Title: Cerebellar synaptosome proteins in presymptomatic Cstb knockout versus wild-type mice

Cystatin B (CSTB) is an intracellular inhibitor of cysteine proteases such as cathepsins. Loss-of-function mutations in CSTB cause Unverricht-Lundborg progressive myoclonus epilepsy (EPM1). Mice lacking Cstb develop altered GABAergic signalling, early neuroinflammation and later neurodegeneration with myoclonus and ataxia. Synaptosomes were purified from the cerebellum of knockout and wild-type mice at postnatal day 14, before symptoms appear.

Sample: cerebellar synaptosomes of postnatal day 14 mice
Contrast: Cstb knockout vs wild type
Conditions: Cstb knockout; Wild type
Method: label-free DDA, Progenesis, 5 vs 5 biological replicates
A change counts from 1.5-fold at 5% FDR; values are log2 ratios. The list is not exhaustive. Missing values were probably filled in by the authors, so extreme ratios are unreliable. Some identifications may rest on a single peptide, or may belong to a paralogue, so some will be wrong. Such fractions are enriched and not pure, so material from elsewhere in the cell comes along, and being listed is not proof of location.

Of 2098 proteins compared, 85 were higher and 22 lower in “Cstb knockout” than in “Wild type”.

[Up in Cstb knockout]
Cox6b1, Cytochrome c oxidase subunit 6B1 [P56391] | +4.8
Eps15, Epidermal growth factor receptor substrate 15 [P42567] | +3.7
Tnc, Tenascin [Q80YX1] | +2.7
Manf, Mesencephalic astrocyte-derived neurotrophic factor [Q9CXI5] | +2.5
Npm1, Nucleophosmin [Q61937] | +2.1
Mob4, MOB-like protein phocein [Q6PEB6] | +1.9
Matn4, Matrilin-4 [O89029] | +1.8
Exoc5, Exocyst complex component 5 [Q3TPX4] | +1.7
Romo1, Reactive oxygen species modulator 1 [P60603] | +1.7
Ptprz1, Receptor-type tyrosine-protein phosphatase zeta [B9EKR1] | +1.7
D2hgdh, D-2-hydroxyglutarate dehydrogenase, mitochondrial [Q8CIM3] | +1.6
Ncl, Nucleolin [P09405] | +1.6
Timm13, Mitochondrial import inner membrane translocase subunit Tim13 [P62075] | +1.6
Atad1, Outer mitochondrial transmembrane helix translocase [Q9D5T0] | +1.5
Vcan, Versican core protein [Q62059] | +1.5
Suclg1, Succinate--CoA ligase [ADP/GDP-forming] subunit alpha, mitochondrial [Q9WUM5] | +1.5
Gpt2, Alanine aminotransferase 2 [Q8BGT5] | +1.4
Atp5mg, ATP synthase F(0) complex subunit g, mitochondrial [Q9CPQ8] | +1.3
Tagln2, Transgelin-2 [Q9WVA4] | +1.3
Napa, Alpha-soluble NSF attachment protein [Q9DB05] | +1.3
Ndufs5, NADH dehydrogenase [ubiquinone] iron-sulfur protein 5 [Q99LY9] | +1.3
Rpl23, Large ribosomal subunit protein uL14 [P62830] | +1.3
Chchd6, MICOS complex subunit Mic25 [Q91VN4] | +1.2
Tm9sf3, Transmembrane 9 superfamily member 3 [Q9ET30] | +1.2
Klc1, Kinesin light chain 1 [O88447] | +1.2
Itpa, Inosine triphosphate pyrophosphatase [Q9D892] | +1.2
Slirp, SRA stem-loop-interacting RNA-binding protein, mitochondrial [Q9D8T7] | +1.1
Nampt, Nicotinamide phosphoribosyltransferase [Q99KQ4] | +1.1
Slc25a5, ADP/ATP translocase 2 [P51881] | +1.1
Hmgcl, Hydroxymethylglutaryl-CoA lyase, mitochondrial [P38060] | +1.1
Hmgb1, High mobility group protein B1 [P63158] | +1.1
Ndufa5, NADH dehydrogenase [ubiquinone] 1 alpha subcomplex subunit 5 [Q9CPP6] | +1.1
Bphl, Serine hydrolase BPHL [Q8R164] | +1.1
Coq6, Ubiquinone biosynthesis monooxygenase COQ6, mitochondrial [Q8R1S0] | +1.0
Dctn3, Dynactin subunit 3 [Q9Z0Y1] | +1.0
Gpd1, Glycerol-3-phosphate dehydrogenase [NAD(+)], cytoplasmic [P13707] | +1.0
Qdpr, Dihydropteridine reductase [Q8BVI4] | +1.0
Napb, Beta-soluble NSF attachment protein [P28663] | +1.0
Ndufs8, NADH dehydrogenase [ubiquinone] iron-sulfur protein 8, mitochondrial [Q8K3J1] | +1.0
Rpl4, Large ribosomal subunit protein uL4 [Q9D8E6] | +0.9
Rhot2, Mitochondrial Rho GTPase 2 [Q8JZN7] | +0.9
Ndufa10, NADH dehydrogenase [ubiquinone] 1 alpha subcomplex subunit 10, mitochondrial [Q99LC3] | +0.9
Idi1, Isopentenyl-diphosphate Delta-isomerase 1 [P58044] | +0.9
Galnt2, Polypeptide N-acetylgalactosaminyltransferase 2 [Q6PB93] | +0.9
Rab30, Ras-related protein Rab-30 [Q923S9] | +0.9
Coa6, Cytochrome c oxidase assembly factor 6 homolog [Q8BGD8] | +0.9
Sec23a, Protein transport protein Sec23A [Q01405] | +0.9
Psmb7, Proteasome subunit beta type-7 [P70195] | +0.9
Lrrc57, Leucine-rich repeat-containing protein 57 [Q9D1G5] | +0.8
Mrpl47, Large ribosomal subunit protein uL29m [Q8K2Y7] | +0.8
Ampd3, AMP deaminase 3 [O08739] | +0.8
Lrrc59, Leucine-rich repeat-containing protein 59 [Q922Q8] | +0.8
Aldh9a1, 4-trimethylaminobutyraldehyde dehydrogenase [Q9JLJ2] | +0.8
Rpl7a, Large ribosomal subunit protein eL8 [P12970] | +0.8
Tm9sf4, Transmembrane 9 superfamily member 4 [Q8BH24] | +0.8
Psma6, Proteasome subunit alpha type-6 [Q9QUM9] | +0.8
Arcn1, Coatomer subunit delta [Q5XJY5] | +0.8
Snta1, Alpha-1-syntrophin [Q61234] | +0.7
Ndufa6, NADH dehydrogenase [ubiquinone] 1 alpha subcomplex subunit 6 [Q9CQZ5] | +0.7
Mdh1, Malate dehydrogenase, cytoplasmic [P14152] | +0.7
Copb1, Coatomer subunit beta [Q9JIF7] | +0.7
Oat, Ornithine aminotransferase, mitochondrial [P29758] | +0.7
Mapre3, Microtubule-associated protein RP/EB family member 3 [Q6PER3] | +0.7
Rtn3, Reticulon-3 [Q9ES97] | +0.7
Slc35b2, Adenosine 3'-phospho 5'-phosphosulfate transporter 1 [Q91ZN5] | +0.7
Slc25a4, ADP/ATP translocase 1 [P48962] | +0.7
Aprt, Adenine phosphoribosyltransferase [P08030] | +0.7
Acad8, Isobutyryl-CoA dehydrogenase, mitochondrial [Q9D7B6] | +0.7
Copa, Coatomer subunit alpha [Q8CIE6] | +0.7
Gstt1, Glutathione S-transferase theta-1 [Q64471] | +0.7
Txnrd2, Thioredoxin reductase 2, mitochondrial [Q9JLT4] | +0.7
P10404, MLV-related proviral Env polyprotein | +0.7
Epm2aip1, EPM2A-interacting protein 1 [Q8VEH5] | +0.7
Nipsnap2, Protein NipSnap homolog 2 [O55126] | +0.6
Vim, Vimentin [P20152] | +0.6
Echs1, Enoyl-CoA hydratase, mitochondrial [Q8BH95] | +0.6
Aldh6a1, Methylmalonate-semialdehyde/malonate-semialdehyde dehydrogenase [acylating], mitochondrial [Q9EQ20] | +0.6
Lman1, Protein ERGIC-53 [Q9D0F3] | +0.6
Rhot1, Mitochondrial Rho GTPase 1 [Q8BG51] | +0.6
Btbd17, BTB/POZ domain-containing protein 17 [Q9DB72] | +0.6
Rac1, Ras-related C3 botulinum toxin substrate 1 [P63001] | +0.6
Aldh5a1, Succinate-semialdehyde dehydrogenase, mitochondrial [Q8BWF0] | +0.6
Anp32a, Acidic leucine-rich nuclear phosphoprotein 32 family member A [O35381] | +0.6
Got2, Aspartate aminotransferase, mitochondrial [P05202] | +0.6
Uso1, General vesicular transport factor p115 [Q9Z1Z0] | +0.6

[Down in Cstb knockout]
Cstb, Cystatin-B [Q62426] | -5.4
Dek, Protein DEK [Q7TNV0] | -2.7
Cycs, Cytochrome c, somatic [P62897] | -2.7
Ssbp1, Single-stranded DNA-binding protein, mitochondrial [Q9CYR0] | -1.8
Dynll2, Dynein light chain 2, cytoplasmic [Q9D0M5] | -1.7
Rps27a, Ubiquitin-ribosomal protein eS31 fusion protein [P62983] | -1.5
Pura, Transcriptional activator protein Pur-alpha [P42669] | -1.3
Hpcal1, Hippocalcin-like protein 1 [P62748] | -1.1
Ybx1, Y-box-binding protein 1 [P62960] | -1.1
Arhgap1, Rho GTPase-activating protein 1 [Q5FWK3] | -0.9
Dnajc5, DnaJ homolog subfamily C member 5 [P60904] | -0.9
Vamp1, Vesicle-associated membrane protein 1 [Q62442] | -0.8
Nudc, Nuclear migration protein nudC [O35685] | -0.8
Lima1, LIM domain and actin-binding protein 1 [Q9ERG0] | -0.8
Actn1, Alpha-actinin-1 [Q7TPR4] | -0.8
Crk, Adapter molecule crk [Q64010] | -0.7
Actn4, Alpha-actinin-4 [P57780] | -0.7
Ncs1, Neuronal calcium sensor 1 [Q8BNY6] | -0.7
Dbn1, Drebrin [Q9QXS6] | -0.7
Bcas1, Breast carcinoma-amplified sequence 1 homolog [Q80YN3] | -0.7
Ppp1r9b, Neurabin-2 [Q6R891] | -0.6
Pakap, PALM2-AKAP2 fusion protein [O54931] | -0.6

Cystatin B itself is far lower in the knockout, which confirms the genotype. Several extracellular matrix and glial proteoglycans are higher (tenascin, versican, PTPRZ1, matrilin-4), and mitochondrial proteins change in both directions, with cytochrome c and the mitochondrial single-stranded DNA-binding protein lower while COX6B1, ROMO1 and others are higher.